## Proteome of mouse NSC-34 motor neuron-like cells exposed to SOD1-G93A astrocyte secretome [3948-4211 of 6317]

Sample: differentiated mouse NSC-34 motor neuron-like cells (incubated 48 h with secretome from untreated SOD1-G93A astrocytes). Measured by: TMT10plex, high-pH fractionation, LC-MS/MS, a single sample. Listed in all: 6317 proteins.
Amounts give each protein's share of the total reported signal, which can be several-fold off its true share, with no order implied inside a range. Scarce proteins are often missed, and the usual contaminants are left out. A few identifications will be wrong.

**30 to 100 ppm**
gene	accession	name
2310057M21Rik	A0A140LJB8	Protein 2310057M21Rik
Aak1	Q3UHJ0	AP2-associated protein kinase 1
ABHD4	Q3U7M5	Protein ABHD4
ABL2	F8VQH0	Tyrosine-protein kinase
Abt1	Q9QYL7	Activator of basal transcription 1
Acad12	D3Z7X0	Acyl-Coenzyme A dehydrogenase family, member 12
ACOT11	A2AVR6	Acyl-coenzyme A thioesterase 11
Acot8	P58137	Acyl-coenzyme A thioesterase 8
Adat1	Q9JHI2	tRNA-specific adenosine deaminase 1
AKAP8L	Q5RL57	A kinase (PRKA) anchor protein 8-like
ALDH5A1	B2RS41	Aldhehyde dehydrogenase family 5, subfamily A1
ANK3	G5E8K2	Ankyrin 3, epithelial, isoform CRA_l
Arhgap22	Q8BL80	Rho GTPase-activating protein 22
Arl2	Q9D0J4	ADP-ribosylation factor-like protein 2
Armc1	Q9D7A8	Armadillo repeat-containing protein 1
Armh3	Q6PD19	Armadillo-like helical domain-containing protein 3
Atp13a3	Q5XF89	Polyamine-transporting ATPase 13A3
Atp5me	Q06185	ATP synthase F(0) complex subunit e, mitochondrial
ATPAF2	A0A0R4J1C5	ATP synthase mitochondrial F1 complex assembly factor 2
Babam1	Q3UI43	BRISC and BRCA1-A complex member 1
Bak1	O08734	Bcl-2 homologous antagonist/killer
BFAR	A0A0R4J040	Bifunctional apoptosis regulator
Bnip1	Q6QD59	Vesicle transport protein SEC20
Bphl	Q8R164	Serine hydrolase BPHL
C2CD5	A0A0N4SW93	C2 domain-containing protein 5
CACTIN	A1L013	Cactin
Carnmt1	Q80UY1	Carnosine N-methyltransferase
Casp6	O08738	Caspase-6
Ccdc51	Q3URS9	Mitochondrial potassium channel
Ccnl1	Q52KE7	Cyclin-L1
CCS	Q543K2	Copper chaperone for superoxide dismutase
Cd40	P27512	Tumor necrosis factor receptor superfamily member 5
CD44	A2APM1	CD44 antigen
Cd74	P04441	H-2 class II histocompatibility antigen gamma chain
Cdk17	Q8K0D0	Cyclin-dependent kinase 17
CHTF18	A0A0R4J0I4	CTF18, chromosome transmission fidelity factor 18 homolog (S. cerevisiae), isoform CRA_a
Cisd3	B1AR13	CDGSH iron-sulfur domain-containing protein 3, mitochondrial
Cmip	Q9D486	C-Maf-inducing protein
Col6a1	Q04857	Collagen alpha-1(VI) chain
COMMD2	Q497T6	COMM domain containing 2
Comp	Q9R0G6	Cartilage oligomeric matrix protein
Cops7b	Q8BV13	COP9 signalosome complex subunit 7b
Coq3	Q8BMS4	Ubiquinone biosynthesis O-methyltransferase, mitochondrial
Cox7a2	P48771	Cytochrome c oxidase subunit 7A2, mitochondrial
Cox7c	P17665	Cytochrome c oxidase subunit 7C, mitochondrial
Ctla2a	P12399	Protein CTLA-2-alpha
CXXC1	Q541B1	CXXC finger 1 (PHD domain), isoform CRA_f
Cyld	Q80TQ2	Ubiquitin carboxyl-terminal hydrolase CYLD
Daglb	Q91WC9	Diacylglycerol lipase-beta
Dapk1	Q80YE7	Death-associated protein kinase 1
Ddt	O35215	D-dopachrome decarboxylase
DDX19B	Q8BZY3	Protein Ddx19b
Ddx31	Q6NZQ2	ATP-dependent DNA helicase DDX31
DECR2	Q3UVJ7	2-4-dienoyl-Coenzyme A reductase 2, peroxisomal
Derl1	Q99J56	Derlin-1
Dhx33	Q80VY9	ATP-dependent RNA helicase DHX33
Dido1	Q8C9B9	Death-inducer obliterator 1
DIP2C	B2RQ71	Dip2c protein
DLG5	E9Q9I2	Protein Dlg5
Dnajb4	Q9D832	DnaJ homolog subfamily B member 4
Dnajc25	A2ALW5	DnaJ homolog subfamily C member 25
Dpp7	Q9ET22	Dipeptidyl peptidase 2
Eef1akmt1	A0A0D2X7Z2	Protein-lysine N-methyltransferase N6amt2
Eef1akmt2	Q9D853	EEF1A lysine methyltransferase 2
Egfr	Q01279	Epidermal growth factor receptor
EHBP1L1	E9QP49	EH domain-binding protein 1-like protein 1
Eral1	Q9CZU4	GTPase Era, mitochondrial
ERC1	F8VPM7	ELKS/Rab6-interacting/CAST family member 1
Ercc6l	Q8BHK9	DNA excision repair protein ERCC-6-like
Etv6	P97360	Transcription factor ETV6
Fam114a1	Q9D281	Protein Noxp20
Fam114a2	Q8VE88	Protein FAM114A2
FAM76B	D6RG49	Protein FAM76B
FAM98C	E9PYD1	Protein Fam98c
Fars2	Q99M01	Phenylalanine--tRNA ligase, mitochondrial
Fbxo3	Q9DC63	F-box only protein 3
Ferry3	Q91YN0	FERRY endosomal RAB5 effector complex subunit 3
Fig4	Q91WF7	Polyphosphoinositide phosphatase
Flcn	Q8QZS3	Folliculin
Fstl1	Q62356	Follistatin-related protein 1
Fth1	P09528	Ferritin heavy chain
FTL1	Q9CPX4	Ferritin
Fyco1	Q8VDC1	FYVE and coiled-coil domain-containing protein 1
Fyn	P39688	Tyrosine-protein kinase Fyn
GALK2	Q3U3H5	N-acetylgalactosamine kinase
GCOM1	E9PZ54	Protein Gcom1
Get1	Q8K0D7	Guided entry of tail-anchored proteins factor 1
Gfer	P56213	FAD-linked sulfhydryl oxidase ALR
Glt8d1	Q6NSU3	Glycosyltransferase 8 domain-containing protein 1
GLTP	D3Z1H8	Glycolipid transfer protein
GM7298	A0A0N4SVU1	Protein Gm7298
Gosr1	O88630	Golgi SNAP receptor complex member 1
GOSR2	A2A9I0	Golgi SNAP receptor complex member 2
GRAMD1B	D3YWR0	GRAM domain-containing protein 1B
GSK3A	D3Z7E5	Glycogen synthase kinase-3 alpha
HELZ	A0A0R4J0Y3	Probable helicase with zinc finger domain
Hexim1	Q8R409	Protein HEXIM1
Hibadh	Q99L13	3-hydroxyisobutyrate dehydrogenase, mitochondrial
HMGCR	F2Z470	3-hydroxy-3-methylglutaryl coenzyme A reductase
Hmox1	P14901	Heme oxygenase 1
Hook1	Q8BIL5	Protein Hook homolog 1
Hs1bp3	Q3TC93	HCLS1-binding protein 3
Hypk	Q9CR41	Huntingtin-interacting protein K
ICA1	D3Z118	Islet cell autoantigen 1
Icam1	P13597	Intercellular adhesion molecule 1
Irgm1	Q60766	Immunity-related GTPase family M protein 1
Irs2	P81122	Insulin receptor substrate 2
Isca2	Q9DCB8	Iron-sulfur cluster assembly 2 homolog, mitochondrial
Kank2	Q8BX02	KN motif and ankyrin repeat domain-containing protein 2
Krit1	Q6S5J6	Krev interaction trapped protein 1
Larp4b	Q6A0A2	La-related protein 4B
Ldlr	P35951	Low-density lipoprotein receptor
Leo1	Q5XJE5	RNA polymerase-associated protein LEO1
Limd2	Q8BGB5	LIM domain-containing protein 2
LIPE	E9Q4M2	Hormone-sensitive lipase
LRP11	D3Z2B1	Low-density lipoprotein receptor-related protein 11
Lrrc8a	Q80WG5	Volume-regulated anion channel subunit LRRC8A
Lrrc8c	Q8R502	Volume-regulated anion channel subunit LRRC8C
LSM5	A0A0N4SVK3	U6 snRNA-associated Sm-like protein LSm5
Ltbp3	Q61810	Latent-transforming growth factor beta-binding protein 3
Lyrm4	Q8K215	LYR motif-containing protein 4
Mcub	Q810S1	Calcium uniporter regulatory subunit MCUb, mitochondrial
Med14	A2ABV5	Mediator of RNA polymerase II transcription subunit 14
MED24	A6PW47	Mediator of RNA polymerase II transcription subunit 24
MIEF1	B2RPW2	Mitochondrial dynamics protein MID51
Mpeg1	A1L314	Macrophage-expressed gene 1 protein
MPP3	Q6XE40	MAGUK p55 subfamily member 3
Mrps23	Q8VE22	Small ribosomal subunit protein mS23
MTMR2	Q6P572	Mtmr2 protein
Myl6b	Q8CI43	Myosin light chain 6B
MYO7A	A0A0R4J113	Unconventional myosin-VIIa
NAA30	E9QMB7	N-alpha-acetyltransferase 30
Naxe	Q8K4Z3	NAD(P)H-hydrate epimerase
Ndc1	Q8VCB1	Nucleoporin NDC1
Ndufaf3	Q9JKL4	NADH dehydrogenase [ubiquinone] 1 alpha subcomplex assembly factor 3
Ngly1	Q9JI78	Peptide-N(4)-(N-acetyl-beta-glucosaminyl)asparagine amidase
Nol9	Q3TZX8	Polynucleotide 5'-hydroxyl-kinase NOL9
Nqo2	Q9JI75	Ribosyldihydronicotinamide dehydrogenase [quinone]
NRF1	Q99K73	Nrf1 protein
Nsun5	Q8K4F6	28S rRNA (cytosine-C(5))-methyltransferase
Nubp2	Q9R061	Cytosolic Fe-S cluster assembly factor NUBP2
NUDCD2	E0CYQ2	NudC domain-containing protein 2
Nxt1	Q9QZV9	NTF2-related export protein 1
Optn	Q8K3K8	Optineurin
Orc1	Q9Z1N2	Origin recognition complex subunit 1
ORC5	D3Z0X3	Origin recognition complex subunit 5
PACSIN3	Q543N7	Protein kinase C and casein kinase II substrate protein 3
Papss2	O88428	Bifunctional 3'-phosphoadenosine 5'-phosphosulfate synthase 2
PARD3	A5D6P2	Par-3 (Partitioning defective 3) homolog (C. elegans)
PDGFRB	E9QN12	Platelet-derived growth factor receptor beta
Pdss2	Q33DR3	All trans-polyprenyl-diphosphate synthase PDSS2
Pex1	Q5BL07	Peroxisomal ATPase PEX1
Pex10	B1AUE5	Peroxisome biogenesis factor 10
Pgm5	Q8BZF8	Phosphoglucomutase-like protein 5
PHF8	A2ABV1	Histone lysine demethylase PHF8
PIGK	E9Q421	GPI-anchor transamidase
Pip4p2	Q9CZX7	Type 2 phosphatidylinositol 4,5-bisphosphate 4-phosphatase
Plcd3	Q8K2J0	1-phosphatidylinositol 4,5-bisphosphate phosphodiesterase delta-3
Pld3	O35405	5'-3' exonuclease PLD3
PLEKHM2	A2ADE0	Pleckstrin homology domain-containing family M member 2
Plxna1	P70206	Plexin-A1
Pnkd	Q69ZP3	Probable thioesterase PNKD
Ppcs	Q8VDG5	Phosphopantothenate--cysteine ligase
Ppp1r10	Q80W00	Serine/threonine-protein phosphatase 1 regulatory subunit 10
Ppp2r2d	Q925E7	Serine/threonine-protein phosphatase 2A 55 kDa regulatory subunit B delta isoform
PPP4R2	A0A0R4J0U2	Serine/threonine-protein phosphatase 4 regulatory subunit 2
Prodh	Q9WU79	Proline dehydrogenase 1, mitochondrial
PRPF39	E9QJV4	Pre-mRNA-processing factor 39
Psmd10	Q9Z2X2	26S proteasome non-ATPase regulatory subunit 10
PTAR1	E9QAB6	Protein Ptar1
Ptcd2	Q8R3K3	Pentatricopeptide repeat-containing protein 2, mitochondrial
Ptdss1	Q99LH2	Phosphatidylserine synthase 1
Q5XFZ0	Q5XFZ0	UPF0711 protein C18orf21 homolog
Q8BN57	Q8BN57	Protein C3orf33 homolog
Qki	Q9QYS9	KH domain-containing RNA-binding protein QKI
Rab4a	P56371	Ras-related protein Rab-4A
Rabep2	Q91WG2	Rab GTPase-binding effector protein 2
Rbfox2	Q8BP71	RNA binding protein fox-1 homolog 2
Rbks	Q8R1Q9	Ribokinase
Rbm10	Q99KG3	RNA-binding protein 10
Rbm5	Q91YE7	RNA-binding protein 5
Rbx1	P62878	E3 ubiquitin-protein ligase RBX1
RIC1	E9QPA1	RAB6A-GEF complex partner protein 1
Rimoc1	Q8BR90	RAB7A-interacting MON1-CCZ1 complex subunit 1
RNF25	E9Q446	E3 ubiquitin-protein ligase RNF25
Rngtt	O55236	mRNA-capping enzyme
Rps6kb1	Q8BSK8	Ribosomal protein S6 kinase beta-1
Rras	P10833	Ras-related protein R-Ras
S100A13	A0A0A0MQ90	Protein S100-A13
SEP15	A0A0R4J0K1	15 kDa selenoprotein
SEPT11	A0A0J9YTY0	Septin-11
Serpinb1a	Q9D154	Leukocyte elastase inhibitor A
SGSM3	F8WIA4	Small G protein-signaling modulator 3
SIGLEC1	G3X8X6	Sialic acid binding Ig-like lectin 1, sialoadhesin, isoform CRA_b
SIPA1	E9Q0Y4	Signal-induced proliferation-associated protein 1
SLC12A2	E9QM38	Solute carrier family 12 member 2
Slc25a30	Q9CR58	Kidney mitochondrial carrier protein 1
Slc25a32	Q8BMG8	Solute carrier family 25 member 32
Slc25a40	Q8BGP6	Mitochondrial glutathione transporter SLC25A40
Slc35b2	Q91ZN5	Adenosine 3'-phospho 5'-phosphosulfate transporter 1
Slc39a10	Q6P5F6	Zinc transporter ZIP10
Slc9a6	A1L3P4	Sodium/hydrogen exchanger 6
Slco3a1	Q8R3L5	Solute carrier organic anion transporter family member 3A1
Slirp	Q9D8T7	SRA stem-loop-interacting RNA-binding protein, mitochondrial
Smap	Q9R0P4	Small acidic protein
SNAP91	E9Q9A3	Clathrin coat assembly protein AP180
Sorbs3	Q9R1Z8	Vinexin
SPCS1	A0A0R4J2A1	Signal peptidase complex subunit 1
SPEN	A2ADB0	Msx2-interacting protein
Spout1	Q3UHX9	28S rRNA (uridine-N(3))-methyltransferase
Srpk1	O70551	SRSF protein kinase 1
Stk4	Q9JI11	Serine/threonine-protein kinase 4
Ston1	Q8CDJ8	Stonin-1
Sumf2	Q8BPG6	Inactive C-alpha-formylglycine-generating enzyme 2
SUPT3	B0QZW4	Protein Supt3
Suv39h1	O54864	Histone-lysine N-methyltransferase SUV39H1
Syn2	Q64332	Synapsin-2
TAF1	D3YZK4	Transcription initiation factor TFIID subunit 1
Tapt1	Q4VBD2	Transmembrane anterior posterior transformation protein 1
TBC1D13	Q3TZ63	TBC1 domain family member 13
Tcf25	Q8R3L2	Ribosome quality control complex subunit TCF25
TEAD1	E9PZ73	Transcriptional enhancer factor TEF-1
Thada	A8C756	tRNA (32-2'-O)-methyltransferase regulator THADA
Timm10	P62073	Mitochondrial import inner membrane translocase subunit Tim10
Tk1	P04184	Thymidine kinase, cytosolic
TLE4	F6ZBY9	Transducin-like enhancer protein 4
Tm7sf2	Q71KT5	Delta(14)-sterol reductase TM7SF2
TM7SF3	A0A0R4J0K4	Transmembrane 7 superfamily member 3
Tma16	Q9CR02	Translation machinery-associated protein 16
Tmem11	Q8BK08	Transmembrane protein 11, mitochondrial
Tmem120a	Q8C1E7	Transmembrane protein 120A
Tmem192	Q9CXT7	Transmembrane protein 192
Tmem41a	Q9D8U2	Transmembrane protein 41A
Tmem63b	Q3TWI9	Mechanosensitive cation channel TMEM63B
Tnc	Q80YX1	Tenascin
Tox4	Q8BU11	TOX high mobility group box family member 4
Tpp1	O89023	Tripeptidyl-peptidase 1
Tpst1	O70281	Protein-tyrosine sulfotransferase 1
Triobp	Q99KW3	TRIO and F-actin-binding protein
Trip4	Q9QXN3	Activating signal cointegrator 1
TRIP6	B2RS30	Thyroid hormone receptor interactor 6
Trmu	Q9DAT5	Mitochondrial tRNA-specific 2-thiouridylase 1
Ttc33	Q9D6K7	Tetratricopeptide repeat protein 33
TUBB6	Q3UMM1	Tubulin beta-6 chain
TUBGCP4	Q543T6	Gamma-tubulin complex component
Uba5	Q8VE47	Ubiquitin-like modifier-activating enzyme 5
Ube2g1	P62254	Ubiquitin-conjugating enzyme E2 G1
Unk	Q8BL48	RING finger protein unkempt homolog
VKORC1L1	F8WJJ5	Vitamin K epoxide reductase complex subunit 1-like protein 1
Vmp1	Q99KU0	Vacuole membrane protein 1
Vps41	Q5KU39	Vacuolar protein sorting-associated protein 41 homolog
Wdpcp	Q8C456	WD repeat-containing and planar cell polarity effector protein fritz homolog
Wdr77	Q99J09	Methylosome protein WDR77
WDR83	D6RGR4	WD repeat domain-containing protein 83
Wdr89	Q9D0R9	WD repeat-containing protein 89
Zcchc8	Q9CYA6	Zinc finger CCHC domain-containing protein 8
ZEB2	A0A0J9YV01	Zinc finger E-box-binding homeobox 2
Znf280c	Q6P3Y5	Zinc finger protein 280C
Znf451	Q8C0P7	E3 SUMO-protein ligase ZNF451
Znf592	Q8BHZ4	Zinc finger protein 592
Znf655	Q9CZP3	Zinc finger protein 655
Znf687	Q9D2D7	Zinc finger protein 687
Znrd2	P56873	Protein ZNRD2
Zswim8	Q3UHH1	Zinc finger SWIM domain-containing protein 8